**Danio rerio letm2 Leucine zipper-EF-hand-containing transmembrane protein 2**

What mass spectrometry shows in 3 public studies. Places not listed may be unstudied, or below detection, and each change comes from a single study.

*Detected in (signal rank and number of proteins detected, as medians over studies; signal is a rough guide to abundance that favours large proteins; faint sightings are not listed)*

ventricle; no. 1900 of 5000 (1 study)
atrium; no. 2600 of 5300 (1 study)
PAC2 cells; no. 3800 of 6400 (1 study)
larval trunk; no. 4700 of 6800 (1 study)